Proteins of Arabidopsis thaliana leaf epidermis 4 h after Fusarium graminearum inoculation (rows 1–360 of 3601)

Arabidopsis leaves were inoculated with spores of Fusarium graminearum, a fungal pathogen best known for causing head blight of wheat and barley, and the leaf epidermis was collected 4 h later. At this early point the fungus is germinating on the surface, so any host response is in its first stages.

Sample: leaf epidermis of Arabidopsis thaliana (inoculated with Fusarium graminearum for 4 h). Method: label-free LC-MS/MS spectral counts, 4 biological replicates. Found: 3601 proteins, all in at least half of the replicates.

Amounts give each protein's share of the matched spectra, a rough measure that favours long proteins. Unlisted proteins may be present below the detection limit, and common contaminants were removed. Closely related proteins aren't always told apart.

1. rbcL (Ribulose bisphosphate carboxylase large chain); 14000 ppm
2. TGG1 (Myrosinase 1); 6100 ppm
3. atpB (ATP synthase subunit beta, chloroplastic); 5500 ppm
4. RBCS-3B (Ribulose bisphosphate carboxylase small subunit 3B, chloroplastic); 4500 ppm
5. RBCS-1A (Ribulose bisphosphate carboxylase small subunit 1A, chloroplastic); 4400 ppm
6. RCA (Ribulose bisphosphate carboxylase/oxygenase activase, chloroplastic); 3900 ppm
7. atpA (ATP synthase subunit alpha, chloroplastic); 3800 ppm
8. PSBO2 (Oxygen-evolving enhancer protein 1-2, chloroplastic); 3600 ppm
9. At5g40450 (unknown protein); 3500 ppm
10. MS1 (5-methyltetrahydropteroyltriglutamate--homocysteine methyltransferase 1); 3000 ppm
11. GLU1 (Ferredoxin-dependent glutamate synthase 1, chloroplastic/mitochondrial); 3000 ppm
12. HSP70-1 (Heat shock 70 kDa protein 1); 2900 ppm
13. LOX2 (Lipoxygenase 2, chloroplastic); 2800 ppm
14. CORI3 (Cystine lyase CORI3); 2800 ppm
15. psbB (Photosystem II CP47 reaction center protein); 2800 ppm
16. TKL-1 (Transketolase-1, chloroplastic); 2800 ppm
17. At5g08680 (ATP synthase subunit beta-3, mitochondrial); 2600 ppm
18. PLDALPHA1 (Phospholipase D alpha 1); 2600 ppm
19. At4g23670 (Polyketide cyclase/dehydrase and lipid transport superfamily protein); 2500 ppm
20. NADP-ME2 (NADP-dependent malic enzyme 2); 2300 ppm
21. CAT3 (Catalase-3); 2300 ppm
22. VHA-A (V-type proton ATPase catalytic subunit A); 2300 ppm
23. VHA-B3 (V-type proton ATPase subunit B3); 2300 ppm
24. At2g32240 (FUNCTIONS IN: molecular_function unknown); 2200 ppm
25. CLPC1 (Chaperone protein ClpC1, chloroplastic); 2200 ppm
26. LOS1 (Elongation factor 2); 2200 ppm
27. At3g55800 (Sedoheptulose-1,7-bisphosphatase, chloroplastic); 2100 ppm
28. At1g32060 (Phosphoribulokinase, chloroplastic); 2100 ppm
29. LHCB1.3 (Chlorophyll a-b binding protein 1, chloroplastic); 2100 ppm
30. PSBP1 (Oxygen-evolving enhancer protein 2-1, chloroplastic); 2100 ppm
31. GGAT1 (Glutamate--glyoxylate aminotransferase 1); 2000 ppm
32. HSP90-2 (Heat shock protein 90-2); 2000 ppm
33. PGK1 (Phosphoglycerate kinase 1, chloroplastic); 2000 ppm
34. MPA1 (Puromycin-sensitive aminopeptidase); 2000 ppm
35. JAL35 (Jacalin-related lectin 35); 1900 ppm
36. FBA2 (Fructose-bisphosphate aldolase 2, chloroplastic); 1900 ppm
37. psbC (Photosystem II CP43 reaction center protein); 1900 ppm
38. ABCG36 (ABC transporter G family member 36); 1900 ppm
39. PPC2 (Phosphoenolpyruvate carboxylase 2); 1900 ppm
40. BCA1 (Beta carbonic anhydrase 1, chloroplastic); 1900 ppm
41. SHM1 (Serine hydroxymethyltransferase 1, mitochondrial); 1900 ppm
42. GAD2 (Glutamate decarboxylase 2); 1900 ppm
43. GSTF2 (Glutathione S-transferase F2); 1800 ppm
44. FTSH2 (ATP-dependent zinc metalloprotease FTSH 2, chloroplastic); 1800 ppm
45. NSP1 (Thiohydroximate-O-sulfate sulfur/sulfate-lyase (nitrile-forming) NSP1); 1800 ppm
46. GLO2 (Glycolate oxidase 2); 1800 ppm
47. SAHH1 (Adenosylhomocysteinase 1); 1800 ppm
48. LHCB5 (Chlorophyll a-b binding protein CP26, chloroplastic); 1800 ppm
49. TUBB5 (Tubulin beta-5 chain); 1800 ppm
50. At1g33590 (Leucine-rich repeat (LRR) family protein); 1800 ppm
51. BIP1 (Heat shock 70 kDa protein BIP1); 1800 ppm
52. ACO1 (Aconitate hydratase 1); 1700 ppm
53. NIT1 (Nitrilase 1); 1700 ppm
54. At1g75040 (Pathogenesis-related protein 5); 1700 ppm
55. petA (Cytochrome f); 1600 ppm
56. MDH1 (Malate dehydrogenase 1, cytoplasmic); 1600 ppm
57. GAPC2 (Glyceraldehyde-3-phosphate dehydrogenase GAPC2, cytosolic); 1600 ppm
58. At1g07940 (GTP binding Elongation factor Tu family protein); 1600 ppm
59. ESM1 (GDSL esterase/lipase ESM1); 1600 ppm
60. PATL2 (Patellin-2); 1600 ppm
61. PSBQ1 (Oxygen-evolving enhancer protein 3-1, chloroplastic); 1600 ppm
62. CICDH (Cytosolic isocitrate dehydrogenase [NADP]); 1600 ppm
63. HPR (Glycerate dehydrogenase HPR, peroxisomal); 1600 ppm
64. At1g04820 (tubulin alpha-4 chain); 1600 ppm
65. MDAR2 (Monodehydroascorbate reductase 2); 1600 ppm
66. ALDH11A3 (NADP-dependent glyceraldehyde-3-phosphate dehydrogenase); 1600 ppm
67. BGLU18 (Beta-D-glucopyranosyl abscisate beta-glucosidase); 1600 ppm
68. CTIMC (Triosephosphate isomerase, cytosolic); 1600 ppm
69. LFNR1 (Ferredoxin--NADP reductase, leaf isozyme 1, chloroplastic); 1600 ppm
70. GAPB (Glyceraldehyde-3-phosphate dehydrogenase GAPB, chloroplastic); 1600 ppm
71. GAPA1 (Glyceraldehyde-3-phosphate dehydrogenase GAPA1, chloroplastic); 1500 ppm
72. ENO2 (Bifunctional enolase 2/transcriptional activator); 1500 ppm
73. GRF1 (14-3-3-like protein GF14 chi); 1500 ppm
74. METK4 (S-adenosylmethionine synthase 4); 1500 ppm
75. GLDP1 (Glycine dehydrogenase (decarboxylating) 1, mitochondrial); 1500 ppm
76. ARGAH2 (Arginase 2, chloroplastic/mitochondrial); 1500 ppm
77. HSP70-6 (Heat shock 70 kDa protein 6, chloroplastic); 1500 ppm
78. FBA8 (Fructose-bisphosphate aldolase 8, cytosolic); 1500 ppm
79. At2g20420 (Succinate--CoA ligase [ADP-forming] subunit beta, mitochondrial); 1500 ppm
80. CRT2 (Calreticulin-2); 1500 ppm
81. ENODL2 (Early nodulin-like protein 2); 1500 ppm
82. psbA (Photosystem II protein D1); 1400 ppm
83. LAP1 (Leucine aminopeptidase 1); 1400 ppm
84. CSP41B (Chloroplast stem-loop binding protein of 41 kDa b, chloroplastic); 1400 ppm
85. psaB (Photosystem I P700 chlorophyll a apoprotein A2); 1400 ppm
86. At1g70730 (Probable phosphoglucomutase, cytoplasmic 2); 1400 ppm
87. BAS1 (2-Cys peroxiredoxin BAS1, chloroplastic); 1400 ppm
88. psaD1 (Photosystem I reaction center subunit II-1, chloroplastic); 1400 ppm
89. CPN60A1 (Chaperonin 60 subunit alpha 1, chloroplastic); 1400 ppm
90. TUFA (Elongation factor Tu, chloroplastic); 1400 ppm
91. CHC1 (Clathrin heavy chain 1); 1400 ppm
92. CPN60 (Chaperonin CPN60, mitochondrial); 1400 ppm
93. MDAR1 (Monodehydroascorbate reductase 1, peroxisomal); 1400 ppm
94. PATL1 (Patellin-1); 1300 ppm
95. ANN1 (Annexin D1); 1300 ppm
96. LEC (Lectin-like protein LEC); 1300 ppm
97. PSBO1 (Oxygen-evolving enhancer protein 1-1, chloroplastic); 1300 ppm
98. HSP90-7 (Endoplasmin homolog); 1300 ppm
99. At4g22690 (cytochrome P450, family 706, subfamily A, polypeptide 1); 1300 ppm
100. At4g20830 (Berberine bridge enzyme-like 19); 1300 ppm
101. CHC2 (Clathrin heavy chain 2); 1300 ppm
102. CFBP1 (Fructose-1,6-bisphosphatase 1, chloroplastic); 1300 ppm
103. ALDH2C4 (Aldehyde dehydrogenase family 2 member C4); 1300 ppm
104. At1g78850 (EP1-like glycoprotein 3); 1300 ppm
105. At1g29670 (GDSL esterase/lipase At1g29670); 1300 ppm
106. ATPC1 (ATP synthase gamma chain 1, chloroplastic); 1300 ppm
107. OASA1 (Cysteine synthase 1); 1300 ppm
108. PGI1 (Glucose-6-phosphate isomerase 1, chloroplastic); 1300 ppm
109. At1g13930 (Nodulin-related protein 2); 1200 ppm
110. PREP1 (Presequence protease 1, chloroplastic/mitochondrial); 1200 ppm
111. HSP70-15 (Heat shock 70 kDa protein 15); 1200 ppm
112. At2g07698 (ATPase, F1 complex, alpha subunit protein); 1200 ppm
113. APM1 (Aminopeptidase M1); 1200 ppm
114. CARB (Carbamoyl phosphate synthase arginine-specific large chain, chloroplastic); 1200 ppm
115. At1g57720 (Probable elongation factor 1-gamma 2); 1200 ppm
116. CPN60B1 (Chaperonin 60 subunit beta 1, chloroplastic); 1200 ppm
117. APX1 (L-ascorbate peroxidase 1, cytosolic); 1200 ppm
118. TSA1 (TSK-associating protein 1); 1200 ppm
119. PHS2 (Alpha-glucan phosphorylase 2, cytosolic); 1200 ppm
120. ASP5 (Aspartate aminotransferase, chloroplastic); 1200 ppm
121. AAC1 (ADP,ATP carrier protein 1, mitochondrial); 1200 ppm
122. CYP74A (Allene oxide synthase, chloroplastic); 1200 ppm
123. PDIL1-2 (Protein disulfide isomerase-like 1-2); 1200 ppm
124. TPP2 (Tripeptidyl-peptidase 2); 1200 ppm
125. CDC48A (Cell division control protein 48 homolog A); 1200 ppm
126. PCAP1 (Plasma membrane-associated cation-binding protein 1); 1100 ppm
127. At1g29880 (Glycine--tRNA ligase, mitochondrial 1); 1100 ppm
128. PAP6 (Plastid-lipid-associated protein 6, chloroplastic); 1100 ppm
129. psbD (Photosystem II D2 protein); 1100 ppm
130. PORB (Protochlorophyllide reductase B, chloroplastic); 1100 ppm
131. DHAR1 (Glutathione S-transferase DHAR1, mitochondrial); 1100 ppm
132. MPPalpha1 (Probable mitochondrial-processing peptidase subunit alpha-1, mitochondrial); 1100 ppm
133. MTHFR1 (Methylenetetrahydrofolate reductase (NADH) 1); 1100 ppm
134. UGP2 (UTP--glucose-1-phosphate uridylyltransferase 2); 1100 ppm
135. PHS1 (Alpha-glucan phosphorylase 1); 1100 ppm
136. ALDH2B4 (Aldehyde dehydrogenase family 2 member B4, mitochondrial); 1100 ppm
137. ACT8 (Actin-8); 1100 ppm
138. PTAC16 (Protein PLASTID TRANSCRIPTIONALLY ACTIVE 16, chloroplastic); 1100 ppm
139. SHM4 (Serine hydroxymethyltransferase 4); 1100 ppm
140. VHA-a3 (V-type proton ATPase subunit a3); 1100 ppm
141. LHCA3 (Photosystem I chlorophyll a/b-binding protein 3-1, chloroplastic); 1100 ppm
142. At1g78830 (EP1-like glycoprotein 2); 1100 ppm
143. At2g21390 (Coatomer subunit alpha-2); 1100 ppm
144. At3g05900 (neurofilament protein-related); 1100 ppm
145. HSP70-3 (Heat shock 70 kDa protein 3); 1100 ppm
146. At4g34450 (Coatomer subunit gamma); 1100 ppm
147. At4g38220 (Peptidase M20/M25/M40 family protein); 1100 ppm
148. CIP1 (COP1-interactive protein 1); 1100 ppm
149. At3g16530 (Lectin-like protein At3g16530); 1100 ppm
150. psaA (Photosystem I P700 chlorophyll a apoprotein A1); 1100 ppm
151. RGP2 (UDP-arabinopyranose mutase 2); 1100 ppm
152. FTSH1 (ATP-dependent zinc metalloprotease FTSH 1, chloroplastic); 1100 ppm
153. PSBQ2 (Oxygen-evolving enhancer protein 3-2, chloroplastic); 1100 ppm
154. FBA1 (Fructose-bisphosphate aldolase 1, chloroplastic); 1100 ppm
155. VHA-C (V-type proton ATPase subunit C); 1100 ppm
156. CYP38 (Peptidyl-prolyl cis-trans isomerase CYP38, chloroplastic); 1000 ppm
157. CPEFG (Elongation factor G, chloroplastic); 1000 ppm
158. CYP20-3 (Peptidyl-prolyl cis-trans isomerase CYP20-3, chloroplastic); 1000 ppm
159. CYSC1 (Bifunctional L-3-cyanoalanine synthase/cysteine synthase C1, mitochondrial); 1000 ppm
160. FDH1 (Formate dehydrogenase, chloroplastic/mitochondrial); 1000 ppm
161. ACO3 (Aconitate hydratase 3, mitochondrial); 1000 ppm
162. HSP70-10 (Heat shock 70 kDa protein 10, mitochondrial); 1000 ppm
163. TSN1 (Ribonuclease TUDOR 1); 1000 ppm
164. HPCA1 (Leucine-rich repeat receptor protein kinase HPCA1); 1000 ppm
165. PDIL1-1 (Protein disulfide isomerase-like 1-1); 1000 ppm
166. PGMP (Phosphoglucomutase, chloroplastic); 1000 ppm
167. PGM2 (Probable 2,3-bisphosphoglycerate-independent phosphoglycerate mutase 2); 1000 ppm
168. GDPDL1 (Glycerophosphodiester phosphodiesterase GDPDL1); 1000 ppm
169. GLN2 (Glutamine synthetase, chloroplastic/mitochondrial); 990 ppm
170. PBP1 (PYK10-binding protein 1); 980 ppm
171. AXS2 (UDP-D-apiose/UDP-D-xylose synthase 2); 980 ppm
172. At1g76160 (SKU5 similar 5); 980 ppm
173. TIG (Trigger factor-like protein TIG, Chloroplastic); 980 ppm
174. PETs (Polyprotein of EF-Ts, chloroplastic); 980 ppm
175. TIC110 (Protein TIC110, chloroplastic); 980 ppm
176. At1g53240 (Malate dehydrogenase 1, mitochondrial); 980 ppm
177. RD29A (Low-temperature-induced 78 kDa protein); 970 ppm
178. AGT1 (Serine--glyoxylate aminotransferase); 960 ppm
179. BGAL8 (Beta-galactosidase 8); 960 ppm
180. ACC1 (Acetyl-CoA carboxylase 1); 960 ppm
181. ALAAT1 (Alanine aminotransferase 1, mitochondrial); 950 ppm
182. THFS (Formate--tetrahydrofolate ligase); 940 ppm
183. SKU5 (Monocopper oxidase-like protein SKU5); 940 ppm
184. GSTF10 (Glutathione S-transferase F10); 940 ppm
185. VLN2 (Villin-2); 940 ppm
186. RUB1 (Ubiquitin-NEDD8-like protein RUB1); 940 ppm
187. GSA2 (Glutamate-1-semialdehyde 2,1-aminomutase 2, chloroplastic); 930 ppm
188. CYP19-1 (Peptidyl-prolyl cis-trans isomerase CYP19-1); 930 ppm
189. PER34 (Peroxidase 34); 920 ppm
190. At1g67280 (Probable lactoylglutathione lyase, chloroplastic); 920 ppm
191. COR47 (Dehydrin COR47); 920 ppm
192. GSTF8 (Glutathione S-transferase F8, chloroplastic); 920 ppm
193. At1g09620 (Leucine--tRNA ligase, cytoplasmic); 910 ppm
194. ACLB-1 (ATP-citrate synthase beta chain protein 1); 910 ppm
195. LHCA4 (Chlorophyll a-b binding protein 4, chloroplastic); 910 ppm
196. HSP90-5 (Heat shock protein 90-5, chloroplastic); 910 ppm
197. ADK1 (Adenosine kinase 1); 910 ppm
198. GSTU19 (Glutathione S-transferase U19); 910 ppm
199. GDH1 (Glutamate dehydrogenase 1); 900 ppm
200. ASP1 (Aspartate aminotransferase, mitochondrial); 900 ppm
201. CP31A (31 kDa ribonucleoprotein, chloroplastic); 900 ppm
202. At3g20820 (Leucine-rich repeat (LRR) family protein); 900 ppm
203. AHA1 (ATPase 1, plasma membrane-type); 900 ppm
204. RPN1A (26S proteasome non-ATPase regulatory subunit 2 homolog A); 890 ppm
205. OXP1 (5-oxoprolinase 1); 890 ppm
206. AOR (NADPH-dependent alkenal/one oxidoreductase, chloroplastic); 890 ppm
207. OPR1 (12-oxophytodienoate reductase 1); 880 ppm
208. GGH2 (Gamma-glutamyl hydrolase 2); 880 ppm
209. LACS4 (Long chain acyl-CoA synthetase 4); 880 ppm
210. At4g18440 (L-Aspartase-like family protein); 880 ppm
211. GDPDL3 (Glycerophosphodiester phosphodiesterase GDPDL3); 880 ppm
212. At1g29660 (GDSL esterase/lipase At1g29660); 870 ppm
213. At3g47520 (Malate dehydrogenase, chloroplastic); 870 ppm
214. GLYK (D-glycerate 3-kinase, chloroplastic); 870 ppm
215. TOC159 (Translocase of chloroplast 159, chloroplastic); 870 ppm
216. At4g31480 (Coatomer subunit beta-1); 870 ppm
217. PER12 (Peroxidase 12); 860 ppm
218. XYL1 (Alpha-xylosidase 1); 860 ppm
219. HCF136 (Photosystem II stability/assembly factor HCF136, chloroplastic); 860 ppm
220. PDIL1-4 (Protein disulfide isomerase-like 1-4); 860 ppm
221. LPD2 (Dihydrolipoyl dehydrogenase 2, mitochondrial); 860 ppm
222. PGK3 (Phosphoglycerate kinase 3, cytosolic); 850 ppm
223. At2g21870 (Probable ATP synthase 24 kDa subunit, mitochondrial); 850 ppm
224. APS1 (Glucose-1-phosphate adenylyltransferase small subunit, chloroplastic); 850 ppm
225. UBA1 (Ubiquitin-activating enzyme E1 1); 850 ppm
226. CAD9 (Probable cinnamyl alcohol dehydrogenase 9); 840 ppm
227. psaC (Photosystem I iron-sulfur center); 840 ppm
228. BCA2 (Beta carbonic anhydrase 2, chloroplastic); 840 ppm
229. FLA8 (Fasciclin-like arabinogalactan protein 8); 830 ppm
230. OASB (Cysteine synthase, chloroplastic/chromoplastic); 830 ppm
231. XTH7 (Probable xyloglucan endotransglucosylase/hydrolase protein 7); 830 ppm
232. NUDT3 (Nudix hydrolase 3); 830 ppm
233. CPN20 (20 kDa chaperonin, chloroplastic); 830 ppm
234. PGM1 (2,3-bisphosphoglycerate-independent phosphoglycerate mutase 1); 830 ppm
235. BIG5 (Brefeldin A-inhibited guanine nucleotide-exchange protein 5); 820 ppm
236. TGG2 (Myrosinase 2); 820 ppm
237. LHCB4.2 (Chlorophyll a-b binding protein CP29.2, chloroplastic); 820 ppm
238. GDH2 (Glutamate dehydrogenase 2); 820 ppm
239. VHA-E1 (V-type proton ATPase subunit E1); 820 ppm
240. At3g26450 (Polyketide cyclase/dehydrase and lipid transport superfamily protein); 820 ppm
241. At3g52990 (Pyruvate kinase family protein); 820 ppm
242. FSD1 (Superoxide dismutase [Fe] 1, chloroplastic); 810 ppm
243. GLX1 (Lactoylglutathione lyase GLX1); 810 ppm
244. ALDH5F1 (Succinate-semialdehyde dehydrogenase, mitochondrial); 810 ppm
245. LFNR2 (Ferredoxin--NADP reductase, leaf isozyme 2, chloroplastic); 810 ppm
246. LPD1 (Dihydrolipoyl dehydrogenase 1, mitochondrial); 800 ppm
247. GLL23 (Inactive GDSL esterase/lipase-like protein 23); 800 ppm
248. PSAF (Photosystem I reaction center subunit III, chloroplastic); 800 ppm
249. CAS (Calcium sensing receptor, chloroplastic); 800 ppm
250. SEC31B (Protein transport protein SEC31 homolog B); 800 ppm
251. CuAOalpha2 (Amine oxidase [copper-containing] alpha 2, peroxisomal); 800 ppm
252. BG2 (Glucan endo-1,3-beta-glucosidase, acidic isoform); 790 ppm
253. GLN1-2 (Glutamine synthetase cytosolic isozyme 1-2); 790 ppm
254. ATPD (ATP synthase subunit delta, chloroplastic); 790 ppm
255. ACO4 (1-aminocyclopropane-1-carboxylate oxidase 4); 790 ppm
256. PPC1 (Phosphoenolpyruvate carboxylase 1); 790 ppm
257. PMDH2 (Malate dehydrogenase 2, peroxisomal); 790 ppm
258. At1g09310 (Protein of unknown function, DUF538); 790 ppm
259. At2g37660 (Uncharacterized protein At2g37660, chloroplastic); 780 ppm
260. LTA2 (Dihydrolipoyllysine-residue acetyltransferase component 4 of pyruvate dehydrogenase complex, chloroplastic); 780 ppm
261. PSBS (Photosystem II 22 kDa protein, chloroplastic); 780 ppm
262. MPT3 (Mitochondrial phosphate carrier protein 3, mitochondrial); 780 ppm
263. CAD7 (Cinnamyl alcohol dehydrogenase 7); 770 ppm
264. EIF4A1 (Eukaryotic initiation factor 4A-1); 770 ppm
265. At1g23190 (Probable phosphoglucomutase, cytoplasmic 1); 760 ppm
266. FUM1 (Fumarate hydratase 1, mitochondrial); 760 ppm
267. MDAR5 (Monodehydroascorbate reductase, chloroplastic/mitochondrial); 760 ppm
268. DPE2 (4-alpha-glucanotransferase DPE2); 760 ppm
269. CAC3 (Acetyl-coenzyme A carboxylase carboxyl transferase subunit alpha, chloroplastic); 760 ppm
270. TIM (Triosephosphate isomerase, chloroplastic); 760 ppm
271. At3g58610 (Ketol-acid reductoisomerase, chloroplastic); 760 ppm
272. ERD10 (Dehydrin ERD10); 750 ppm
273. At4g25900 (Galactose mutarotase-like superfamily protein); 750 ppm
274. CML13 (Probable calcium-binding protein CML13); 750 ppm
275. At5g55070 (Dihydrolipoyllysine-residue succinyltransferase component of 2-oxoglutarate dehydrogenase complex 1, mitochondrial); 750 ppm
276. TIF4A-2 (Eukaryotic initiation factor 4A-2); 750 ppm
277. CYP18-4 (Peptidyl-prolyl cis-trans isomerase CYP18-4); 740 ppm
278. UGD2 (UDP-glucose 6-dehydrogenase 2); 740 ppm
279. ALDH12A1 (Delta-1-pyrroline-5-carboxylate dehydrogenase 12A1, mitochondrial); 740 ppm
280. DGR2 (Protein DUF642 L-GALACTONO-1,4-LACTONE-RESPONSIVE GENE 2); 730 ppm
281. ACX1 (Peroxisomal acyl-coenzyme A oxidase 1); 730 ppm
282. RHM1 (Trifunctional UDP-glucose 4,6-dehydratase/UDP-4-keto-6-deoxy-D-glucose 3,5-epimerase/UDP-4-keto-L-rhamnose-reductase RHM1); 730 ppm
283. RGGC (RGG repeats nuclear RNA binding protein C); 730 ppm
284. FLA2 (Fasciclin-like arabinogalactan protein 2); 730 ppm
285. VLN3 (Villin-3); 730 ppm
286. RPS4B (Small ribosomal subunit protein eS4y); 720 ppm
287. MTHFR2 (Methylenetetrahydrofolate reductase (NADH) 2); 720 ppm
288. HEMC (Porphobilinogen deaminase, chloroplastic); 720 ppm
289. PAE11 (Pectin acetylesterase 11); 720 ppm
290. PKP1 (Plastidial pyruvate kinase 1, chloroplastic); 720 ppm
291. PDH2 (Pyruvate dehydrogenase E1 component subunit beta-1, mitochondrial); 710 ppm
292. RPL1 (Large ribosomal subunit protein uL1c); 710 ppm
293. POP2 (Gamma-aminobutyrate transaminase POP2, mitochondrial); 710 ppm
294. MLP423 (MLP-like protein 423); 710 ppm
295. ISPG (4-hydroxy-3-methylbut-2-en-1-yl diphosphate synthase (ferredoxin), chloroplastic); 710 ppm
296. TRX3 (Thioredoxin H3); 710 ppm
297. PCS1 (Glutathione gamma-glutamylcysteinyltransferase 1); 710 ppm
298. TL29 (Thylakoid lumenal 29 kDa protein, chloroplastic); 710 ppm
299. At3g59780 (Rhodanese/Cell cycle control phosphatase superfamily protein); 710 ppm
300. PGDH1 (D-3-phosphoglycerate dehydrogenase 1, chloroplastic); 700 ppm
301. PGD2 (6-phosphogluconate dehydrogenase, decarboxylating 2); 700 ppm
302. PPDK (Pyruvate, phosphate dikinase 1, chloroplastic); 700 ppm
303. CSP41A (Chloroplast stem-loop binding protein of 41 kDa a, chloroplastic); 700 ppm
304. PRXIIE (Peroxiredoxin-2E, chloroplastic); 700 ppm
305. RPL9B (Large ribosomal subunit protein uL6z/uL6y); 700 ppm
306. JAL34 (Jacalin-related lectin 34); 700 ppm
307. ADH2 (Alcohol dehydrogenase class-3); 700 ppm
308. CHLP (Geranylgeranyl diphosphate reductase, chloroplastic); 700 ppm
309. TIF3A1 (Eukaryotic translation initiation factor 3 subunit A); 700 ppm
310. ARP1 (Large ribosomal subunit protein uL3z); 700 ppm
311. BXL7 (Probable beta-D-xylosidase 7); 690 ppm
312. MPPbeta (Probable mitochondrial-processing peptidase subunit beta, mitochondrial); 690 ppm
313. CNX1 (Calnexin homolog 1); 690 ppm
314. GDPDL4 (Glycerophosphodiester phosphodiesterase GDPDL4); 680 ppm
315. EIF(ISO)4G1 (Eukaryotic translation initiation factor isoform 4G-1); 680 ppm
316. GLO1 (Glycolate oxidase 1); 680 ppm
317. RIDA (Reactive Intermediate Deaminase A, chloroplastic); 680 ppm
318. TIC62 (Protein TIC 62, chloroplastic); 680 ppm
319. CLPB3 (Chaperone protein ClpB3, chloroplastic); 680 ppm
320. BFRUCT4 (Acid beta-fructofuranosidase 4, vacuolar); 680 ppm
321. SBT1.4 (Subtilisin-like protease SBT1.4); 670 ppm
322. At4g16260 (Probable glucan endo-1,3-beta-glucosidase At4g16260); 670 ppm
323. NAD-ME2 (NAD-dependent malic enzyme 2, mitochondrial); 670 ppm
324. APA1 (Aspartic proteinase A1); 670 ppm
325. GEP (Probable glutamyl endopeptidase, chloroplastic); 670 ppm
326. LHCB4.1 (Chlorophyll a-b binding protein CP29.1, chloroplastic); 670 ppm
327. OSCA3.1 (Hyperosmolality-gated Ca2+ permeable channel 3.1); 670 ppm
328. GDCST (Aminomethyltransferase, mitochondrial); 670 ppm
329. CAC2 (Biotin carboxylase, chloroplastic); 670 ppm
330. RPT2B (26S proteasome regulatory subunit 4 homolog B); 670 ppm
331. SBP1 (Selenium-binding protein 1); 670 ppm
332. ADG2 (Glucose-1-phosphate adenylyltransferase large subunit 1, chloroplastic); 670 ppm
333. TUBB8 (Tubulin beta-8 chain); 670 ppm
334. ERD14 (Dehydrin ERD14); 660 ppm
335. ACO2 (Aconitate hydratase 2, mitochondrial); 660 ppm
336. At5g65750 (2-oxoglutarate dehydrogenase, E1 component); 660 ppm
337. CML27 (Probable calcium-binding protein CML27); 660 ppm
338. At5g12950 (Putative glycosyl hydrolase of unknown function (DUF1680)); 660 ppm
339. PURA (Adenylosuccinate synthetase, chloroplastic); 650 ppm
340. GDI1 (Guanosine nucleotide diphosphate dissociation inhibitor 1); 650 ppm
341. IBI1 (Aspartate--tRNA ligase 2, cytoplasmic); 650 ppm
342. RPL6C (Large ribosomal subunit protein eL6x); 650 ppm
343. ALDH7B4 (Aldehyde dehydrogenase family 7 member B4); 650 ppm
344. RPT1A (26S proteasome regulatory subunit 7 homolog A); 650 ppm
345. At3g26720 (Alpha-mannosidase At3g26720); 650 ppm
346. SIR (Assimilatory sulfite reductase (ferredoxin), chloroplastic); 650 ppm
347. CRT1 (Calreticulin-1); 650 ppm
348. PHOT1 (Phototropin-1); 650 ppm
349. FBA3 (Fructose-bisphosphate aldolase 3, chloroplastic); 640 ppm
350. PBF1 (Proteasome subunit beta type-1); 640 ppm
351. HEME2 (Uroporphyrinogen decarboxylase 2, chloroplastic); 640 ppm
352. GSH2 (Glutathione synthetase, chloroplastic); 640 ppm
353. HEMB1 (Delta-aminolevulinic acid dehydratase 1, chloroplastic); 640 ppm
354. ANN2 (Annexin D2); 640 ppm
355. PAE1 (Proteasome subunit alpha type-5-A); 630 ppm
356. CYP18-3 (Peptidyl-prolyl cis-trans isomerase CYP18-3); 630 ppm
357. NSF (Vesicle-fusing ATPase); 630 ppm
358. AIG2LB (AIG2-like protein B); 630 ppm
359. PDIL1-3 (Protein disulfide isomerase-like 1-3); 630 ppm
360. UXS3 (UDP-glucuronic acid decarboxylase 3); 630 ppm

Chloroplast proteins dominate the top of the list, including Rubisco, ATP synthase and photosystem II components, because guard cells and possibly some mesophyll carry chloroplasts. Myrosinase TGG1 ranks second, consistent with the glucosinolate-based chemical defence of Brassicaceae leaves. The ABC transporter ABCG36 (PEN3), a known component of surface defence against fungi, is also among the most abundant proteins.